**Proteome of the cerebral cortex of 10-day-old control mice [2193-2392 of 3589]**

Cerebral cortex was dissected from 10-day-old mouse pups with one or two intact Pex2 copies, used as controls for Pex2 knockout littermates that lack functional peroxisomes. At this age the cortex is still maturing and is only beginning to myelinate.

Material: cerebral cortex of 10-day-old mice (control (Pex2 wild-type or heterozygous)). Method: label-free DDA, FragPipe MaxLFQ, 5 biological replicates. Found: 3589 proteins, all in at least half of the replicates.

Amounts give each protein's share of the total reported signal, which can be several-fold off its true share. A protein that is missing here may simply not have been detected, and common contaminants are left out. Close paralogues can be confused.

2193. Kcnab2 Voltage-gated potassium channel subunit beta-2 [43 ppm]
2194. Tra2a Transformer-2 protein homolog alpha [43 ppm, seen in 3 of 5]
2195. Prex1 Phosphatidylinositol 3,4,5-trisphosphate-dependent Rac exchanger 1 protein [43 ppm]
2196. Nudcd3 NudC domain-containing protein 3 [43 ppm]
2197. Rab11fip2 Rab11 family-interacting protein 2 [43 ppm]
2198. Comt Catechol O-methyltransferase [43 ppm]
2199. Gamt Guanidinoacetate N-methyltransferase [43 ppm]
2200. Nectin1 Nectin-1 [42 ppm]
2201. Pygm Glycogen phosphorylase, muscle form [42 ppm]
2202. Extl2 Exostosin-like 2 [42 ppm]
2203. Lypla1 Acyl-protein thioesterase 1 [42 ppm]
2204. Ndel1 Nuclear distribution protein nudE-like 1 [42 ppm]
2205. Mast1 Microtubule-associated serine/threonine-protein kinase 1 [42 ppm]
2206. Fmnl2 Formin-like protein 2 [42 ppm]
2207. Papss1 Bifunctional 3'-phosphoadenosine 5'-phosphosulfate synthase 1 [42 ppm]
2208. Mtor Serine/threonine-protein kinase mTOR [42 ppm]
2209. Fga Fibrinogen alpha chain [42 ppm]
2210. Trappc5 Trafficking protein particle complex subunit 5 [42 ppm, seen in 4 of 5]
2211. Znf207 BUB3-interacting and GLEBS motif-containing protein ZNF207 [42 ppm]
2212. Mtmr9 Myotubularin-related protein 9 [42 ppm]
2213. Mthfd1l Monofunctional C1-tetrahydrofolate synthase, mitochondrial [42 ppm]
2214. Lamp2 Lysosome-associated membrane glycoprotein 2 [42 ppm]
2215. Coro2b Coronin-2B [42 ppm]
2216. Vamp1 Vesicle-associated membrane protein 1 [42 ppm]
2217. Ptbp1 Polypyrimidine tract-binding protein 1 [42 ppm]
2218. Chgb Secretogranin-1 [42 ppm]
2219. Bag5 BAG family molecular chaperone regulator 5 [42 ppm]
2220. Zc3h15 Zinc finger CCCH domain-containing protein 15 [42 ppm]
2221. Kif21a Kinesin-like protein KIF21A [42 ppm]
2222. Sec61a2 Protein transport protein Sec61 subunit alpha isoform 2 [42 ppm]
2223. Ppp2r5a Serine/threonine-protein phosphatase 2A 56 kDa regulatory subunit alpha isoform [42 ppm]
2224. Rragc Ras-related GTP-binding protein C [42 ppm]
2225. Gopc Golgi-associated PDZ and coiled-coil motif-containing protein [42 ppm]
2226. Gria3 Glutamate receptor 3 [42 ppm]
2227. Plxnb2 Plexin-B2 [42 ppm]
2228. Mcat Malonyl-CoA-acyl carrier protein transacylase, mitochondrial [42 ppm]
2229. Vps45 Vacuolar protein sorting-associated protein 45 [42 ppm]
2230. Elfn2 Protein phosphatase 1 regulatory subunit 29 [42 ppm]
2231. Rabggta Geranylgeranyl transferase type-2 subunit alpha [42 ppm]
2232. Arfgap2 ADP-ribosylation factor GTPase-activating protein 2 [42 ppm]
2233. Agpat4 1-acyl-sn-glycerol-3-phosphate acyltransferase delta [41 ppm]
2234. Ttn Titin [41 ppm]
2235. Agfg1 Arf-GAP domain and FG repeat-containing protein 1 [41 ppm]
2236. Tnks1bp1 182 kDa tankyrase-1-binding protein [41 ppm]
2237. Cbs Cystathionine beta-synthase [41 ppm]
2238. Cbr3 Carbonyl reductase [NADPH] 3 [41 ppm]
2239. Arhgap32 Rho GTPase-activating protein 32 [41 ppm]
2240. Vti1b Vesicle transport through interaction with t-SNAREs homolog 1B [41 ppm]
2241. Cdc42bpa Serine/threonine-protein kinase MRCK alpha [41 ppm]
2242. Trim46 Tripartite motif-containing protein 46 [41 ppm]
2243. Myo1b Unconventional myosin-Ib [41 ppm]
2244. Oxsr1 Serine/threonine-protein kinase OSR1 [41 ppm]
2245. Osbpl8 Oxysterol-binding protein-related protein 8 [41 ppm]
2246. Ccny Cyclin-Y [41 ppm]
2247. Sphkap A-kinase anchor protein SPHKAP [41 ppm]
2248. Tkfc Triokinase/FMN cyclase [41 ppm]
2249. RtcA RNA 3'-terminal phosphate cyclase [41 ppm]
2250. Oscp1 Protein OSCP1 [41 ppm]
2251. Ccar1 Cell division cycle and apoptosis regulator protein 1 [41 ppm]
2252. Capn5 Calpain-5 [41 ppm]
2253. Pacsin2 Protein kinase C and casein kinase substrate in neurons protein 2 [41 ppm]
2254. Fmr1 Fragile X messenger ribonucleoprotein 1 [41 ppm]
2255. Glrx Glutaredoxin-1 [40 ppm]
2256. Npl N-acetylneuraminate lyase [40 ppm]
2257. Ppm1b Protein phosphatase 1B [40 ppm]
2258. Chp1 Calcineurin B homologous protein 1 [40 ppm]
2259. Tanc2 Protein TANC2 [40 ppm]
2260. Mlf2 Myeloid leukemia factor 2 [40 ppm]
2261. Mogs Mannosyl-oligosaccharide glucosidase [40 ppm]
2262. Hddc2 5'-deoxynucleotidase HDDC2 [40 ppm]
2263. Timm29 Mitochondrial import inner membrane translocase subunit Tim29 [40 ppm, seen in 4 of 5]
2264. Elp3 Elongator complex protein 3 [40 ppm]
2265. Sec62 Translocation protein SEC62 [40 ppm, seen in 4 of 5]
2266. Esyt2 Extended synaptotagmin-2 [40 ppm]
2267. Cpt1a Carnitine O-palmitoyltransferase 1, liver isoform [40 ppm]
2268. Rab3gap2 Rab3 GTPase-activating protein non-catalytic subunit [40 ppm]
2269. Pip4k2c Phosphatidylinositol 5-phosphate 4-kinase type-2 gamma [40 ppm]
2270. Tex264 Testis-expressed protein 264 homolog [40 ppm, seen in 3 of 5]
2271. Ube2h Ubiquitin-conjugating enzyme E2 H [40 ppm, seen in 4 of 5]
2272. Thumpd1 THUMP domain-containing protein 1 [40 ppm]
2273. Fbxo22 F-box only protein 22 [40 ppm]
2274. Tmem63b Mechanosensitive cation channel TMEM63B [40 ppm]
2275. Srprb Signal recognition particle receptor subunit beta [40 ppm]
2276. Nipbl Nipped-B-like protein [40 ppm]
2277. Celf4 CUGBP Elav-like family member 4 [40 ppm]
2278. Gmppb Mannose-1-phosphate guanylyltransferase catalytic subunit beta [40 ppm]
2279. Sephs1 Selenide, water dikinase 1 [40 ppm]
2280. Cacna1e Voltage-dependent R-type calcium channel subunit alpha-1E [40 ppm]
2281. Syt2 Synaptotagmin-2 [40 ppm]
2282. Dnajb4 DnaJ homolog subfamily B member 4 [40 ppm]
2283. Acss2 Acetyl-coenzyme A synthetase, cytoplasmic [40 ppm]
2284. Crtac1 Cartilage acidic protein 1 [40 ppm]
2285. Mfn2 Mitofusin-2 [40 ppm]
2286. Sacm1l Phosphatidylinositol-3-phosphatase SAC1 [40 ppm]
2287. Vmp1 Vacuole membrane protein 1 [40 ppm]
2288. Ranbp3 Ran-binding protein 3 [40 ppm]
2289. Mmut Methylmalonyl-CoA mutase, mitochondrial [40 ppm]
2290. Snx16 Sorting nexin-16 [40 ppm]
2291. Ephb3 Ephrin type-B receptor 3 [40 ppm]
2292. Nos1 Nitric oxide synthase 1 [40 ppm]
2293. Hccs Holocytochrome c-type synthase [40 ppm]
2294. Ift22 Intraflagellar transport protein 22 homolog [39 ppm]
2295. Dap3 Small ribosomal subunit protein mS29 [39 ppm]
2296. Dnajb1 DnaJ homolog subfamily B member 1 [39 ppm]
2297. Tom1 Target of Myb1 membrane trafficking protein [39 ppm]
2298. Sipa1l1 Signal-induced proliferation-associated 1-like protein 1 [39 ppm]
2299. Cd9 CD9 antigen [39 ppm, seen in 4 of 5]
2300. Sart3 Spliceosome associated factor 3, U4/U6 recycling protein [39 ppm]
2301. Wdr48 WD repeat-containing protein 48 [39 ppm]
2302. Rps27l Small ribosomal subunit protein eS27-like [39 ppm]
2303. Slc12a2 Solute carrier family 12 member 2 [39 ppm]
2304. Naa25 N-alpha-acetyltransferase 25, NatB auxiliary subunit [39 ppm]
2305. Akt1 RAC-alpha serine/threonine-protein kinase [39 ppm]
2306. Pcdhga4 Protocadherin gamma-A4 [39 ppm, seen in 4 of 5]
2307. Luc7l2 Putative RNA-binding protein Luc7-like 2 [39 ppm]
2308. Cdc5l Cell division cycle 5-like protein [39 ppm]
2309. Camsap3 Calmodulin-regulated spectrin-associated protein 3 [39 ppm]
2310. Pitpnm2 Membrane-associated phosphatidylinositol transfer protein 2 [39 ppm]
2311. Ermp1 Endoplasmic reticulum metallopeptidase 1 [39 ppm]
2312. Exoc7 Exocyst complex component 7 [39 ppm]
2313. Ly6h Lymphocyte antigen 6H [39 ppm]
2314. Emc3 ER membrane protein complex subunit 3 [39 ppm]
2315. Cad Multifunctional protein CAD [39 ppm]
2316. Ubxn6 UBX domain-containing protein 6 [39 ppm]
2317. Fxn Frataxin, mitochondrial [39 ppm]
2318. Cav1 Caveolin-1 [39 ppm]
2319. Fam120c Constitutive coactivator of PPAR-gamma-like protein 2 [39 ppm]
2320. Bltp3b Bridge-like lipid transfer protein family member 3B [39 ppm]
2321. Map1s Microtubule-associated protein 1S [39 ppm]
2322. Tmem163 Transmembrane protein 163 [39 ppm]
2323. Htatsf1 17S U2 SnRNP complex component HTATSF1 [39 ppm]
2324. Camsap2 Calmodulin-regulated spectrin-associated protein 2 [39 ppm]
2325. Pex14 Peroxisomal membrane protein PEX14 [39 ppm]
2326. Ctsl Procathepsin L [39 ppm]
2327. Ubtf Nucleolar transcription factor 1 [39 ppm]
2328. Selenom Selenoprotein M [39 ppm]
2329. Tcerg1 Transcription elongation regulator 1 [39 ppm]
2330. Rpl32 Large ribosomal subunit protein eL32 [39 ppm, seen in 3 of 5]
2331. Fgf14 Fibroblast growth factor 14 [39 ppm]
2332. Txnrd2 Thioredoxin reductase 2, mitochondrial [38 ppm]
2333. Atg9a Autophagy-related protein 9A [38 ppm]
2334. Fahd2a Oxaloacetate tautomerase Fahd2a, mitochondrial [38 ppm]
2335. Cpne1 Copine-1 [38 ppm]
2336. Pdpk1 3-phosphoinositide-dependent protein kinase 1 [38 ppm]
2337. Gabrg2 Gamma-aminobutyric acid receptor subunit gamma-2 [38 ppm]
2338. Tjp1 Tight junction protein 1 [38 ppm]
2339. Cryzl1 Quinone oxidoreductase-like protein 1 [38 ppm]
2340. Arhgef12 Rho guanine nucleotide exchange factor 12 [38 ppm]
2341. Atxn2 Ataxin-2 [38 ppm]
2342. Ehbp1 EH domain-binding protein 1 [38 ppm]
2343. Gripap1 GRIP1-associated protein 1 [38 ppm]
2344. Hibch 3-hydroxyisobutyryl-CoA hydrolase, mitochondrial [38 ppm]
2345. Map7d2 MAP7 domain-containing protein 2 [38 ppm]
2346. Tm9sf4 Transmembrane 9 superfamily member 4 [38 ppm]
2347. Rab24 Ras-related protein Rab-24 [38 ppm]
2348. Arhgap23 Rho GTPase-activating protein 23 [38 ppm]
2349. Rab33b Ras-related protein Rab-33B [38 ppm]
2350. Tfam Transcription factor A, mitochondrial [38 ppm]
2351. Clvs2 Clavesin-2 [38 ppm]
2352. Slc25a20 Mitochondrial carnitine/acylcarnitine carrier protein [38 ppm]
2353. Clic4 Chloride intracellular channel protein 4 [38 ppm]
2354. Vcpip1 Deubiquitinating protein VCPIP1 [38 ppm]
2355. Exoc1 Exocyst complex component 1 [38 ppm]
2356. Ppp4c Serine/threonine-protein phosphatase 4 catalytic subunit [38 ppm, seen in 4 of 5]
2357. Zfr Zinc finger RNA-binding protein [38 ppm]
2358. Snrnp40 U5 small nuclear ribonucleoprotein 40 kDa protein [38 ppm]
2359. R3hdm2 R3H domain-containing protein 2 [38 ppm]
2360. Strbp Spermatid perinuclear RNA-binding protein [37 ppm]
2361. Kpna6 Importin subunit alpha-7 [37 ppm]
2362. Vps53 Vacuolar protein sorting-associated protein 53 homolog [37 ppm]
2363. Acadsb Short/branched chain specific acyl-CoA dehydrogenase, mitochondrial [37 ppm]
2364. Sik3 Serine/threonine-protein kinase SIK3 [37 ppm]
2365. Dip2a Disco-interacting protein 2 homolog A [37 ppm]
2366. Drg1 Developmentally-regulated GTP-binding protein 1 [37 ppm]
2367. Srrt Serrate RNA effector molecule homolog [37 ppm]
2368. Cstf2 Cleavage stimulation factor subunit 2 [37 ppm]
2369. Enah Protein enabled homolog [37 ppm]
2370. Apeh Acylamino-acid-releasing enzyme [37 ppm]
2371. Mydgf Myeloid-derived growth factor [37 ppm]
2372. Inpp5a Inositol polyphosphate-5-phosphatase A [37 ppm]
2373. Vps51 Vacuolar protein sorting-associated protein 51 homolog [37 ppm]
2374. Slc25a46 Mitochondrial outer membrane protein SLC25A46 [37 ppm]
2375. Pzp Pregnancy zone protein [37 ppm]
2376. Syne1 Nesprin-1 [37 ppm]
2377. Avl9 Late secretory pathway protein AVL9 homolog [37 ppm]
2378. Rundc3a RUN domain-containing protein 3A [37 ppm]
2379. Cd99l2 CD99 antigen-like protein 2 [37 ppm, seen in 4 of 5]
2380. Cisd2 CDGSH iron-sulfur domain-containing protein 2 [37 ppm]
2381. Prkca Protein kinase C alpha type [37 ppm]
2382. Smarcd1 SWI/SNF-related matrix-associated actin-dependent regulator of chromatin subfamily D member 1 [37 ppm]
2383. Cntn6 Contactin-6 [37 ppm]
2384. Dst Dystonin [37 ppm]
2385. Mdp1 Magnesium-dependent phosphatase 1 [37 ppm]
2386. Ncor1 Nuclear receptor corepressor 1 [37 ppm, seen in 4 of 5]
2387. Cttnbp2 Cortactin-binding protein 2 [37 ppm]
2388. Apc Adenomatous polyposis coli protein [37 ppm]
2389. Tbcd Tubulin-specific chaperone D [37 ppm]
2390. Snta1 Alpha-1-syntrophin [37 ppm]
2391. Ttyh3 Protein tweety homolog 3 [37 ppm]
2392. Sel1l Protein sel-1 homolog 1 [37 ppm]